SCO4198 DNA-binding protein, Streptomyces coelicolor

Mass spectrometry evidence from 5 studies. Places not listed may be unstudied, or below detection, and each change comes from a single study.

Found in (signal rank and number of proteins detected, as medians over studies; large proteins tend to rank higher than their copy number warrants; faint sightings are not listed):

• cultured cells — no. 690 of 1900 (4 studies, 490 to 1200)

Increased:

• 41 h vs 29 h after inoculation (after vs before phosphate depletion) — mycelium of Streptomyces coelicolor M145 from batch fermentations — 2.4-fold (n=3)
• 65 h vs 33 h after inoculation (after vs before phosphate depletion) — mycelium of Streptomyces coelicolor M1152 from batch fermentations — 2.1-fold (n=3)
• wblC deletion vs wild type, both treated with tetracycline — 70S ribosome fractions from Streptomyces coelicolor A3(2) wblC deletion mutant cells vs 70S ribosome fractions from wild-type Streptomyces coelicolor A3(2) cells — 4-fold (n=4)

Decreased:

• strain 2H1I vs wild type — Streptomyces coelicolor colonies grown on SFM agar — 3-fold (n=3)
• strain 9H1A vs wild type — Streptomyces coelicolor colonies grown on SFM agar — 2.5-fold (n=3)